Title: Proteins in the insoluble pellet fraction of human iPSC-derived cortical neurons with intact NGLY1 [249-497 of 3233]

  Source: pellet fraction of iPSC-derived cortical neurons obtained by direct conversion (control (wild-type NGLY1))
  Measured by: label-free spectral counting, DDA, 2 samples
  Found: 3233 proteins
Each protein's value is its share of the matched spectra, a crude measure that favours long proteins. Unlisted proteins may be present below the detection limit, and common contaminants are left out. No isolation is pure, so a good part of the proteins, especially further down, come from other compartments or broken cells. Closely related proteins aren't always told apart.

gene	name	share (%)
RNH1	Ribonuclease inhibitor	0.086
DHCR24	Delta(24)-sterol reductase	0.086
LSS	Lanosterol synthase	0.086
PSMD11	26S proteasome non-ATPase regulatory subunit 11	0.086
CAD	Multifunctional protein CAD	0.085
IARS2	Isoleucine--tRNA ligase, mitochondrial	0.084
PSMD12	26S proteasome non-ATPase regulatory subunit 12	0.084
RUVBL2	RuvB-like 2	0.084
VAT1	Synaptic vesicle membrane protein VAT-1 homolog	0.084
PREP	Prolyl endopeptidase	0.084
FDFT1	Squalene synthase	0.084
PHB1	Prohibitin 1	0.084
PAFAH1B3	Platelet-activating factor acetylhydrolase IB subunit alpha1	0.083
ILF3	Interleukin enhancer-binding factor 3	0.083
PSMC3	26S proteasome regulatory subunit 6A	0.082
SMC3	Structural maintenance of chromosomes protein 3	0.082
NOP58	Nucleolar protein 58	0.082
ATAD3A	ATPase family AAA domain-containing protein 3A	0.082
APEX1	DNA repair nuclease/redox regulator APEX1	0.081
COPB1	Coatomer subunit beta	0.081
PRKACA	cAMP-dependent protein kinase catalytic subunit alpha	0.081
ADH5	Alcohol dehydrogenase class-3	0.081
PHB2	Prohibitin-2	0.081
HSPH1	Heat shock protein 105 kDa	0.081
SDHA	Succinate dehydrogenase [ubiquinone] flavoprotein subunit, mitochondrial	0.08
HSD17B10	3-hydroxyacyl-CoA dehydrogenase type-2	0.08
RPL7	Large ribosomal subunit protein uL30	0.08
AP3B2	AP-3 complex subunit beta-2	0.08
GNAS	Guanine nucleotide-binding protein G(s) subunit alpha isoforms short	0.079
MYBBP1A	Myb-binding protein 1A	0.079
ACTR1A	Alpha-centractin	0.079
EHD1	EH domain-containing protein 1	0.079
GNAI2	Guanine nucleotide-binding protein G(i) subunit alpha-2	0.079
ATP6V0A1	V-type proton ATPase 116 kDa subunit a 1	0.079
CAT	Catalase	0.079
SEPTIN7	Septin-7	0.079
IGF2BP2	Insulin-like growth factor 2 mRNA-binding protein 2	0.079
PABPC1	Polyadenylate-binding protein 1	0.078
HSD17B12	Very-long-chain 3-oxoacyl-CoA reductase	0.078
POR	NADPH--cytochrome P450 reductase	0.078
TKT	Transketolase	0.078
SSB	Lupus La protein	0.078
RUFY3	Protein RUFY3	0.078
MDH2	Malate dehydrogenase, mitochondrial	0.078
SEPTIN11	Septin-11	0.078
HNRNPH1	Heterogeneous nuclear ribonucleoprotein H	0.078
RPS3A	Small ribosomal subunit protein eS1	0.078
RUVBL1	RuvB-like 1	0.078
PC	Pyruvate carboxylase, mitochondrial	0.077
FARSB	Phenylalanine--tRNA ligase beta subunit	0.077
YWHAG	14-3-3 protein gamma	0.077
CPS1	Carbamoyl-phosphate synthase [ammonia], mitochondrial	0.077
LETM1	Mitochondrial proton/calcium exchanger protein	0.077
NPM1	Nucleophosmin	0.077
ATL1	Atlastin-1	0.076
GNB1	Guanine nucleotide-binding protein G(I)/G(S)/G(T) subunit beta-1	0.076
GTF2I	General transcription factor II-I	0.076
VDAC1	Non-selective voltage-gated ion channel VDAC1	0.076
EIF4A3	Eukaryotic initiation factor 4A-III	0.076
MOGS	Mannosyl-oligosaccharide glucosidase	0.075
SERPINB9	Serpin B9	0.075
ATP6V1B2	V-type proton ATPase subunit B, brain isoform	0.075
YWHAZ	14-3-3 protein zeta/delta	0.075
PA2G4	Proliferation-associated protein 2G4	0.075
UQCRC2	Cytochrome b-c1 complex subunit 2, mitochondrial	0.075
ACSL3	Fatty acid CoA ligase Acsl3	0.075
EZR	Ezrin	0.075
MACROH2A1	Core histone macro-H2A.1	0.074
EIF5A	Eukaryotic translation initiation factor 5A-1	0.074
SARM1	NAD(+) hydrolase SARM1	0.074
OLA1	Obg-like ATPase 1	0.074
ACOT7	Cytosolic acyl coenzyme A thioester hydrolase	0.074
ATP2B1	Plasma membrane calcium-transporting ATPase 1	0.074
LRRC47	Leucine-rich repeat-containing protein 47	0.073
RPS6	Small ribosomal subunit protein eS6	0.073
GAP43	Neuromodulin	0.073
ACADVL	Very long-chain specific acyl-CoA dehydrogenase, mitochondrial	0.073
AKR1B1	Aldo-keto reductase family 1 member B1	0.072
CTNND1	Catenin delta-1	0.072
PFAS	Phosphoribosylformylglycinamidine synthase	0.072
GPC2	Glypican-2	0.072
PSMD6	26S proteasome non-ATPase regulatory subunit 6	0.072
GLG1	Golgi apparatus protein 1	0.071
RSL1D1	Ribosomal L1 domain-containing protein 1	0.071
DHX30	ATP-dependent RNA helicase DHX30	0.071
GDAP1	Ganglioside-induced differentiation-associated protein 1	0.071
RAB14	Ras-related protein Rab-14	0.071
MICAL1	[F-actin]-monooxygenase MICAL1	0.071
PSMC1	26S proteasome regulatory subunit 4	0.071
UGGT1	UDP-glucose:glycoprotein glucosyltransferase 1	0.07
MAPRE2	Microtubule-associated protein RP/EB family member 2	0.07
PAFAH1B1	Platelet-activating factor acetylhydrolase IB subunit beta	0.07
GPD2	Glycerol-3-phosphate dehydrogenase, mitochondrial	0.069
DDAH2	Putative hydrolase DDAH2	0.069
PRPS1	Ribose-phosphate pyrophosphokinase 1	0.069
NAPB	Beta-soluble NSF attachment protein	0.069
PPP2CB	Serine/threonine-protein phosphatase 2A catalytic subunit beta isoform	0.069
MMS19	MMS19 nucleotide excision repair protein homolog	0.069
COPB2	Coatomer subunit beta'	0.068
QARS1	Glutamine--tRNA ligase	0.068
GLDC	Glycine dehydrogenase (decarboxylating), mitochondrial	0.068
RHOA	Transforming protein RhoA	0.068
NDUFV1	NADH dehydrogenase [ubiquinone] flavoprotein 1, mitochondrial	0.068
PCBP1	Poly(rC)-binding protein 1	0.068
NAP1L1	Nucleosome assembly protein 1-like 1	0.068
PCMT1	Protein-L-isoaspartate(D-aspartate) O-methyltransferase	0.068
RPL10	Large ribosomal subunit protein uL16	0.068
AHCY	Adenosylhomocysteinase	0.068
RPL8	Large ribosomal subunit protein uL2	0.068
RACK1	Small ribosomal subunit protein RACK1	0.068
CACNA2D1	Voltage-dependent calcium channel subunit alpha-2/delta-1	0.068
CASK	Peripheral plasma membrane protein CASK	0.067
TIMM44	Mitochondrial import inner membrane translocase subunit TIM44	0.067
PRDX5	Peroxiredoxin-5, mitochondrial	0.067
SYT1	Synaptotagmin-1	0.067
SYNCRIP	Heterogeneous nuclear ribonucleoprotein Q	0.067
SF3B1	Splicing factor 3B subunit 1	0.067
MACROH2A2	Core histone macro-H2A.2	0.067
GNAO1	Guanine nucleotide-binding protein G(o) subunit alpha	0.066
CORO1A	Coronin-1A	0.066
RBP1	Retinol-binding protein 1	0.066
VDAC2	Non-selective voltage-gated ion channel VDAC2	0.066
SCRN1	Secernin-1	0.066
ANXA5	Annexin A5	0.066
NCAM1	Neural cell adhesion molecule 1	0.066
EPHX1	Epoxide hydrolase 1	0.066
OGT	UDP-N-acetylglucosamine--peptide N-acetylglucosaminyltransferase 110 kDa subunit	0.066
KIF2A	Kinesin-like protein KIF2A	0.065
CLIC1	Chloride intracellular channel protein 1	0.065
ESD	S-formylglutathione hydrolase	0.065
FBL	rRNA 2'-O-methyltransferase fibrillarin	0.065
ALDOA	Fructose-bisphosphate aldolase A	0.065
NCKAP1	Nck-associated protein 1	0.065
DNAJA1	DnaJ homolog subfamily A member 1	0.065
CSNK2A1	Casein kinase II subunit alpha	0.065
VIM	Vimentin	0.065
CPT2	Carnitine O-palmitoyltransferase 2, mitochondrial	0.064
RAP1GDS1	Rap1 GTPase-GDP dissociation stimulator 1	0.064
ACAT2	Acetyl-CoA acetyltransferase, cytosolic	0.064
IDH3A	Isocitrate dehydrogenase [NAD] subunit alpha, mitochondrial	0.064
SEPTIN2	Septin-2	0.064
RPSA	Small ribosomal subunit protein uS2	0.064
AFG3L2	Mitochondrial inner membrane m-AAA protease component AFG3L2	0.064
NAA15	N-alpha-acetyltransferase 15, NatA auxiliary subunit	0.064
PDS5B	Sister chromatid cohesion protein PDS5 homolog B	0.064
PPIA	Peptidyl-prolyl cis-trans isomerase A	0.064
APMAP	Adipocyte plasma membrane-associated protein	0.064
SRSF1	Serine/arginine-rich splicing factor 1	0.064
ACAT1	Acetyl-CoA acetyltransferase, mitochondrial	0.064
PDHB	Pyruvate dehydrogenase E1 component subunit beta, mitochondrial	0.064
H2AC20/H2AC18	Histone H2A type 2-C	0.063
RPL6	Large ribosomal subunit protein eL6	0.063
PGRMC1	Membrane-associated progesterone receptor component 1	0.063
ADAR	Double-stranded RNA-specific adenosine deaminase	0.063
AK1	Adenylate kinase isoenzyme 1	0.063
ETFA	Electron transfer flavoprotein subunit alpha, mitochondrial	0.063
AIFM1	Apoptosis-inducing factor 1, mitochondrial	0.063
SEC31A	Protein transport protein Sec31A	0.063
ACADM	Medium-chain specific acyl-CoA dehydrogenase, mitochondrial	0.063
ECHS1	Enoyl-CoA hydratase, mitochondrial	0.063
RPS7	Small ribosomal subunit protein eS7	0.063
PDCD6IP	Programmed cell death 6-interacting protein	0.063
HNRNPUL1	Heterogeneous nuclear ribonucleoprotein U-like protein 1	0.063
ACACA	Acetyl-CoA carboxylase 1	0.062
RANBP2	E3 SUMO-protein ligase RanBP2	0.062
ALDH1B1	Aldehyde dehydrogenase X, mitochondrial	0.062
INS	Insulin	0.062
TOP1	DNA topoisomerase 1	0.062
GAA	Lysosomal alpha-glucosidase	0.062
RPS8	Small ribosomal subunit protein eS8	0.062
NUP205	Nuclear pore complex protein Nup205	0.061
GDAP1L1	Ganglioside-induced differentiation-associated protein 1-like 1	0.061
TRIO	Triple functional domain protein	0.061
NDUFS3	NADH dehydrogenase [ubiquinone] iron-sulfur protein 3, mitochondrial	0.061
SUCLA2	Succinate--CoA ligase [ADP-forming] subunit beta, mitochondrial	0.061
MYEF2	Myelin expression factor 2	0.061
KRT18	Keratin, type I cytoskeletal 18	0.061
RALY	RNA-binding protein Raly	0.06
MAP4K4	Mitogen-activated protein kinase kinase kinase kinase 4	0.06
HP1BP3	Heterochromatin protein 1-binding protein 3	0.06
SMS	Spermine synthase	0.06
RAB2A	Ras-related protein Rab-2A	0.06
CRABP1	Cellular retinoic acid-binding protein 1	0.06
PSMD7	26S proteasome non-ATPase regulatory subunit 7	0.06
PSAT1	Phosphoserine aminotransferase	0.06
GNAQ	Guanine nucleotide-binding protein G(q) subunit alpha	0.06
SYN1	Synapsin-1	0.06
COPG1	Coatomer subunit gamma-1	0.06
HADH	Hydroxyacyl-coenzyme A dehydrogenase, mitochondrial	0.06
SRRT	Serrate RNA effector molecule homolog	0.06
CNTN1	Contactin-1	0.06
PFKL	ATP-dependent 6-phosphofructokinase, liver type	0.06
OXCT1	Succinyl-CoA:3-ketoacid coenzyme A transferase 1, mitochondrial	0.059
HDAC2	Histone deacetylase 2	0.059
RPS5	Small ribosomal subunit protein uS7	0.059
TTLL12	Tubulin--tyrosine ligase-like protein 12	0.059
HMGCS1	Hydroxymethylglutaryl-CoA synthase, cytoplasmic	0.059
SLC25A6	ADP/ATP translocase 3	0.059
PRXL2A	Peroxiredoxin-like 2A	0.058
AKR1A1	Aldo-keto reductase family 1 member A1	0.058
ETFB	Electron transfer flavoprotein subunit beta	0.058
LRRC40	Leucine-rich repeat-containing protein 40	0.058
EIF5B	Eukaryotic translation initiation factor 5B	0.058
JUP	Junction plakoglobin	0.058
PDCD11	Protein RRP5 homolog	0.058
RAB7A	Ras-related protein Rab-7a	0.058
H3-3A	Histone H3.3	0.058
SLC3A2	Amino acid transporter heavy chain SLC3A2	0.058
EEF1A2	Elongation factor 1-alpha 2	0.058
NSUN2	RNA cytosine C(5)-methyltransferase NSUN2	0.058
PRDX4	Peroxiredoxin-4	0.058
STOML2	Stomatin-like protein 2, mitochondrial	0.058
GFPT1	Glutamine--fructose-6-phosphate aminotransferase [isomerizing] 1	0.058
OSBPL8	Oxysterol-binding protein-related protein 8	0.058
CMAS	N-acylneuraminate cytidylyltransferase	0.057
GSTP1	Glutathione S-transferase P	0.057
NDUFS2	NADH dehydrogenase [ubiquinone] iron-sulfur protein 2, mitochondrial	0.057
INHBE	Inhibin beta E chain	0.057
ATP5F1C	ATP synthase F(1) complex subunit gamma, mitochondrial	0.057
PFN1	Profilin-1	0.057
CAPZB	F-actin-capping protein subunit beta	0.057
ATP5PD	ATP synthase peripheral stalk subunit d, mitochondrial	0.057
GMPS	GMP synthase [glutamine-hydrolyzing]	0.057
RPS9	Small ribosomal subunit protein uS4	0.057
SLC25A24	Mitochondrial adenyl nucleotide antiporter SLC25A24	0.057
AGRN	Agrin	0.057
ARF1	ADP-ribosylation factor 1	0.057
EMC1	ER membrane protein complex subunit 1	0.057
DDX21	Nucleolar RNA helicase 2	0.057
FARSA	Phenylalanine--tRNA ligase alpha subunit	0.057
EIF2S3	Eukaryotic translation initiation factor 2 subunit 3	0.056
MTCH2	Mitochondrial carrier homolog 2	0.056
HNRNPC	Heterogeneous nuclear ribonucleoproteins C1/C2	0.056
GRHPR	Glyoxylate reductase/hydroxypyruvate reductase	0.056
SEPTIN5	Septin-5	0.056
ATP6V1H	V-type proton ATPase subunit H	0.056
MAP1S	Microtubule-associated protein 1S	0.056
RPL15	Large ribosomal subunit protein eL15	0.056
ARPC1A	Actin-related protein 2/3 complex subunit 1A	0.056
PAICS	Bifunctional phosphoribosylaminoimidazole carboxylase/phosphoribosylaminoimidazole succinocarboxamide synthetase	0.056
MYO1B	Unconventional myosin-Ib	0.056
KIF1A	Kinesin-like protein KIF1A	0.056
SART3	Spliceosome associated factor 3, U4/U6 recycling protein	0.056
STRAP	Serine-threonine kinase receptor-associated protein	0.056
TAGLN3	Transgelin-3	0.056
APOE	Apolipoprotein E	0.056
ACTR2	Actin-related protein 2	0.056
MCM7	DNA replication licensing factor MCM7	0.056
GPI	Glucose-6-phosphate isomerase	0.055